## Homo sapiens C15orf39, Uncharacterized protein C15orf39

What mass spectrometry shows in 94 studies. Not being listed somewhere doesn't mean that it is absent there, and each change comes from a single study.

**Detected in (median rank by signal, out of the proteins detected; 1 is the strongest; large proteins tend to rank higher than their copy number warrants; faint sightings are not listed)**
- KBM-7 cells; #2200 of 7500 (1 study)
- NCI-H929 cells; #3100 of 8500 (1 study)
- MEG-01 cells; #3400 of 7400 (1 study)
- MM.1S cells; #3600 of 7600 (2 studies, 3400 to 3800)
- JJN-3 cells; #3900 of 8400 (1 study)
- Huh7 cells; #4100 of 9200 (2 studies, 3400 to 4800)
- T2 cells; #2900 of 4700 (1 study)
- BT-20 cells; #3900 of 8100 (1 study)
- RPMI 8226 cells; #3100 of 4900 (1 study)
- SK-MEL-28 cells; #4800 of 11000 (1 study)
- HL-60 cells; #3500 of 5900 (1 study)
- HEK293T cells; #4300 of 8100 (8 studies, middle half 3300 to 6000)
- 293T cells; #4100 of 7600 (1 study)
- HAP1 cells; #4100 of 7400 (6 studies, 2800 to 5200)
- 293T cells (Homo sapiens with Severe acute respiratory syndrome coronavirus 2); #4100 of 7600 (1 study)
- KYSE-270 cells; #4400 of 8300 (1 study)
- AML cells; #3600 of 5700 (1 study)
- SU.86.86 cells; #4300 of 7900 (1 study)
- MDA-MB-468 cells; #5000 of 11000 (1 study)
- 1321N1 cells; #5100 of 11000 (1 study)
- U937 cells; #4100 of 6800 (2 studies, 4000 to 4100)
- HEK293 cells; #4400 of 7700 (10 studies, middle half 2500 to 5200)
- RC-K8 cells; #4500 of 7800 (1 study)
- HCT116 cells; #4600 of 8300 (2 studies, 4000 to 5200)
- D283 Med cells; #5000 of 9600 (1 study)
- VL-17A cells; #4000 of 6100 (1 study)
- lymphoma cell lines; #4900 of 9100 (1 study)
- U1 cells (Homo sapiens with Human immunodeficiency virus 1); #4200 of 6400 (1 study)
- LS180 cells; #5500 of 11000 (1 study)
- OPM-2 cells; #4900 of 8100 (1 study)
- Huh7 cells (Homo sapiens with Severe acute respiratory syndrome coronavirus 2); #4800 of 7600 (1 study)
- LPS141 cells; #5000 of 8200 (1 study)
- HEK293 Flp-In cells; #5100 of 8400 (1 study)
- LP-1 cells; #5100 of 8100 (1 study)
- K562 cells; #5200 of 7800 (4 studies, 3400 to 5700)
- Jurkat cells; #5200 of 7700 (3 studies, 5100 to 5300)
- induced pluripotent stem cells; #5600 of 8800 (2 studies, 4900 to 6300)
- NALM-6 cells; #5400 of 8100 (1 study)
- MV4-11 cells; #5600 of 8400 (2 studies, 5100 to 6200)
- SK-MEL-2 cells; #5500 of 8000 (1 study)
- A431 cells; #5500 of 7900 (1 study)
- HT-1080 cells; #5900 of 8900 (1 study)
- MCF7 cells; #5900 of 8900 (1 study)
- Merkel cell carcinoma xenograft tumor (Homo sapiens with Mus musculus); #6800 of 11000 (1 study)
- iPSC-derived cardiomyocytes; #7300 of 11000 (1 study)

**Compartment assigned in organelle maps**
- nucleus; NCI-H1568 cells, NCI-H1975 cells, NCI-H2009 cells

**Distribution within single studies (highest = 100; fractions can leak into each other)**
- haematopoietic and lymphoid cancer cell lines 100, pancreas cancer cell lines 56, breast cancer cell lines 54, liver cancer cell lines 52, down to pleura cancer cell lines 22
- HCC1954 cells 100, HCC70 cells 79, HCC1937 cells 74, HCC1569 cells 73, down to BT-549 cells 50
- SUM149PT cells 100, BT-20 cells 100, HCC1143 cells 73, HCC38 cells 62, down to T47D cells 51
- SU.86.86 cells 100, KYSE-270 cells 92, TT cells 4
- HEK293T cells 100, Jurkat cells 46, CAL-33 cells 35, SK-N-AS cells 31

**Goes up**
- EBV infection (4 days) vs uninfected [primary B cells isolated from human peripheral blood and cultured]: 2.3-fold (n=3)
- EBV infection (7 days) vs uninfected [primary B cells isolated from human peripheral blood and cultured]: 2.6-fold (n=3)
- EBV infection (14 days) vs uninfected [primary B cells isolated from human peripheral blood and cultured]: 3-fold (n=3)
- EBV infection (28 days) vs uninfected [primary B cells isolated from human peripheral blood and cultured]: 3-fold (n=3)
- E326K GCase overexpression vs empty vector [human Flp-In T-REx HEK293 cells inducibly expressing V5-FLAG-tagged GCase or empty vector]: 1.4-fold (n=2)
- L444P GCase overexpression vs empty vector [human Flp-In T-REx HEK293 cells inducibly expressing V5-FLAG-tagged GCase or empty vector]: 1.5-fold (n=2)
- erdafitinib-resistant vs parental [human JMSU1 bladder cancer cells]: 1.7-fold (n=3)
- 10-fold excess cysteine vs complete medium (24 h) [human SKBR3 cells]: 1.6-fold (n=3)
- 40 nM bis-HTE-dd-cGAMP for 18 h vs untreated [human THP-1 monocytic cells]: 1.5-fold (n=4)

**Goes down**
- embryoid body differentiation vs undifferentiated stem cells [embryoid bodies differentiated from human HS980 embryonic stem cells vs human HS980 embryonic stem cells]: 1.3-fold (n=3)
- gefitinib-resistant HCC827/GR vs parental HCC827 [human HCC827 lung adenocarcinoma cells]: quantified only in HCC827 parental (n=3)
- doxycycline-induced SPG7 E409Q vs uninduced (DMSO) [human HEK cells with inducible His-tagged SPG7]: 1.7-fold (n=5)
- chronic heat stress 39 °C for 1 day vs 37 °C, Hsp90α knockout [human HEK293T cells]: 1.9-fold (n=3)
- chronic heat stress 39 °C for 4 days vs 37 °C, Hsp90α knockout [human HEK293T cells]: 1.9-fold (n=3)
- cysteine-free medium vs complete medium (24 h) [human HEK293T cells]: 1.5-fold (n=4)
- diclofenac vs DMSO vehicle [human HepG2 hepatoma cells]: 2.8-fold (n=3)
- venetoclax-azacitidine resistant subline vs parental [human HL-60 acute myeloid leukemia cells]: 1.7-fold (n=4)
- day 7 of neuronal induction vs undifferentiated iPSCs [human iPSC-derived cells carrying doxycycline-inducible NGN2, cultured feeder-free]: quantified only in iPSC (n=3)
- day 14 of neuronal induction vs undifferentiated iPSCs [human iPSC-derived cells carrying doxycycline-inducible NGN2, cultured feeder-free]: quantified only in iPSC (n=3)
- day 3 of neuronal differentiation vs undifferentiated iPSCs [human KOLF2.1J iPSCs differentiated into neurons in culture]: 2.1-fold (n=5)
- day 7 of differentiation vs day 0 iPSCs [human Ff-I01 iPSCs differentiated into hepatocyte-like cells in 2D culture]: 1.6-fold (n=3)
- day 9 of differentiation vs day 0 iPSCs [human Ff-I01 iPSCs differentiated into hepatocyte-like cells in 2D culture]: 1.5-fold (n=3)
- day 11 of differentiation vs day 0 iPSCs [human Ff-I01 iPSCs differentiated into hepatocyte-like cells in 2D culture]: 1.7-fold (n=3)
- day 13 of differentiation vs day 0 iPSCs [human Ff-I01 iPSCs differentiated into hepatocyte-like cells in 2D culture]: 1.9-fold (n=3)
- MALAT1 knockdown vs negative control [human LM3 hepatocellular carcinoma cells]: quantified only in control (n=3)
- STARD7 shRNA knockdown vs control shRNA [human MCF7 breast cancer cells]: 6.3-fold (n=3)
- WEHI-092 (6 h) vs DMSO [human MDA-MB-231 breast cancer cells]: 1.8-fold (n=5)
- E14 (1 µM, 18 h) vs DMSO [human MM.1S multiple myeloma cells]: 2.3-fold (n=4)
- IFN-γ (48 h) vs no IFN-γ, both with negative control siRNA [human NCI-H1944 lung adenocarcinoma cells]: 1.4-fold (n=3)
- SW620 vs SW480 cells [human SW620 colorectal adenocarcinoma cells vs human SW480 colorectal adenocarcinoma cells]: 1.3-fold (n=3)
- prostratin vs untreated [human U937 promonocytic cells]: 1.3-fold (n=3)
- DON vs untreated [human U937 promonocytic cells]: 1.4-fold (n=3)
- DON plus prostratin vs untreated [human U937 promonocytic cells]: 1.5-fold (n=3)

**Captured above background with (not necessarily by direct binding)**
- BRD9-TurboID vs mCherry-TurboID control [streptavidin pull-downs of biotinylated proteins from human A549 cells expressing BRD9-TurboID vs streptavidin pull-downs of biotinylated proteins from human A549 cells expressing mCherry-TurboID]: 7.1-fold (n=3)
- TurboID-PARP7 pull-down vs parental cells without TurboID [streptavidin pull-downs of biotinylated proteins from human HAP1 cells]: quantified only in TurboID-PARP7 (n=3)
- SRBD1-HA pull-down vs parental cells without HA tag [anti-HA pull-downs from formaldehyde-crosslinked human HAP1 cells]: 2.8-fold (n=4)
- SH-SZT2 pull-down (starved) vs SH-GFP pull-down [anti-Strep pull-downs from human HEK293 Flp-In T-REx cells inducibly expressing SH-tagged bait]: quantified only in SZT2 starved (n=6)
- active ARL5A (Q70L) bait vs BioID2 alone [NeutrAvidin pull-downs of biotinylated proteins from human HEK293T cells expressing mitochondria-targeted BioID2 fusions]: 3.6-fold (n=3)
- inactive ARL5A (T30N) bait vs BioID2 alone [NeutrAvidin pull-downs of biotinylated proteins from human HEK293T cells expressing mitochondria-targeted BioID2 fusions]: 3.1-fold (n=3)
- BirA*-LSD1 pull-down vs BirA*-NLS [streptavidin pull-downs from human HEK293T cells transiently expressing BirA* fusion proteins]: 2.5-fold (n=3)
- HDAC1-BirA* pull-down vs BirA*-NLS [streptavidin pull-downs from human HEK293T cells transiently expressing BirA* fusion proteins]: 2.7-fold (n=3)
- BirA*-CoREST1 pull-down vs BirA*-NLS [streptavidin pull-downs from human HEK293T cells transiently expressing BirA* fusion proteins]: 2.6-fold (n=3)
- BirA*-PHF21A pull-down vs BirA*-NLS [streptavidin pull-downs from human HEK293T cells transiently expressing BirA* fusion proteins]: 7.4-fold (n=3)
- C-terminal BirA-PAX3-FOXO1 proximity labelling vs BirA alone [streptavidin pull-downs of biotinylated proteins from human HEK293T cells]: quantified only in C-BirA PAX3-FOXO1 (n=4)
- GFP-TRIB3 N-terminal deletion pull-down vs GFP alone [anti-GFP pull-downs from human HEK293T cells transiently expressing GFP-fusion proteins]: 6.9-fold (n=3)
- BioID-Myc-EYA4 pull-down vs BioID-Myc alone [streptavidin pull-downs of biotinylated proteins from human HEK293T cells expressing BioID-Myc constructs]: 78-fold (n=4)
- TRMT112-BirA* pull-down vs BirA* alone [BioID streptavidin pull-downs from human HEK293T cells]: quantified only in TRMT112 WT (n=5)
- ZNF746 miniTurbo pull-down (DMSO) vs NLS-miniTurbo control [streptavidin pull-downs of biotinylated proteins from human HEK293T cells expressing miniTurbo fusions]: quantified only in ZNF746 DMSO (n=3)
- Af1521 beads vs empty beads, with wild-type PARP14 expressed [Af1521 macrodomain pull-downs from human HEK293T cells expressing YFP-PARP14 vs empty control-bead pull-downs from human HEK293T cells expressing YFP-PARP14]: quantified only in WT Af1521 (n=5, technical repeats)
- C/EBPα p42-BirA vs BirA alone [neutravidin pull-downs of biotinylated proteins from human NB4 cells expressing BirA ligase]: 7.9-fold (n=8)
- C/EBPα p30-BirA vs BirA alone [neutravidin pull-downs of biotinylated proteins from human NB4 cells expressing BirA ligase]: 5.1-fold (n=4)
- myc-BirA*-TLE1 proximity labelling vs myc-BirA* alone [streptavidin pull-downs from human U2OS cells expressing myc-BirA* constructs]: quantified only in TLE1 bait (n=2)
- myc-BirA*-TLE3 proximity labelling vs myc-BirA* alone [streptavidin pull-downs from human U2OS cells expressing myc-BirA* constructs]: quantified only in TLE3 bait (n=2)

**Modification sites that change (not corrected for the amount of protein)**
- K17 acetylation (Q6ZRI6): MS-275 (3 µM, 6 h) vs untreated [human HAP1 cells]: 1.4-fold higher (n=3)
- K17 acetylation (Q6ZRI6): MS-275 (3 µM, 24 h) vs untreated [human HAP1 cells]: 2.1-fold higher (n=3)
- K562 acetylation (Q6ZRI6): KANSL2 knockout vs wild type [human JJN3 multiple myeloma cells]: 1.3-fold higher (n=4)
- S208 phosphorylation (Q6ZRI6): 30 min anti-IgM stimulation vs unstimulated, both with DMSO solvent [human BL-2 Burkitt lymphoma cells]: 1.6-fold lower (n=2)
- S299 phosphorylation (Q6ZRI6): 10% serum (10 min) vs untreated [human cardiac myocytes (HCM) in culture]: 32-fold lower (n=4)
- S354 phosphorylation (Q6ZRI6): 10% serum (10 min) vs untreated [human BT-474 cells]: 2.7-fold lower (n=4)
- S391 phosphorylation (Q6ZRI6): 10% serum (10 min) vs untreated [human DLD-1 cells]: 4.6-fold lower (n=4)
- S391 phosphorylation (Q6ZRI6): 10% serum (10 min) vs untreated [human HaCaT cells]: 48-fold lower (n=4)
- S455 phosphorylation (Q6ZRI6): 30 min anti-IgM stimulation vs unstimulated, both with DMSO solvent [human BL-2 Burkitt lymphoma cells]: 1.8-fold higher (n=2)
- S467 phosphorylation (Q6ZRI6): 10% serum (10 min) vs untreated [human DLD-1 cells]: 5.1-fold lower (n=4)
- S467 phosphorylation (Q6ZRI6): 10% serum (10 min) vs untreated [human ML-1 cells]: 4.1-fold lower (n=4)
- S586 phosphorylation (Q6ZRI6): activation for 18 h vs unstimulated [human Jurkat T cells]: 1.7-fold lower (n=3)
- S586 phosphorylation (Q6ZRI6): vvDD-IL2 vaccinia virus infection vs mock [human PANC-1 pancreatic carcinoma cells]: 2.3-fold lower (n=4)
- S586 phosphorylation (Q6ZRI6): copanlisib (24 h) vs vehicle control (24 h) [human pancreatic ductal adenocarcinoma cells]: 2.8-fold lower (n=3)
- S586 phosphorylation (Q6ZRI6): copanlisib plus subasumstat (24 h) vs vehicle control (24 h) [human pancreatic ductal adenocarcinoma cells]: 2.2-fold lower (n=3)
- T364 phosphorylation (Q6ZRI6): bFGF (50 ng/ml, 5 min) vs PBS, both with DMSO pretreatment [human D425 medulloblastoma cells]: 2.2-fold higher (n=3)
- T364 phosphorylation (Q6ZRI6): bFGF (50 ng/ml, 5 min) vs PBS, both with Prostetin pretreatment [human D425 medulloblastoma cells]: 2.2-fold higher (n=3)
- T364 phosphorylation (Q6ZRI6): 10% serum (10 min) vs untreated [human DLD-1 cells]: 11-fold higher (n=4)
- T364 phosphorylation (Q6ZRI6): 10% serum (10 min) vs untreated [human ML-1 cells]: 15-fold higher (n=4)
- T55 phosphorylation (Q6ZRI6): 10% serum (10 min) vs untreated [human ML-1 cells]: 2.5-fold higher (n=4)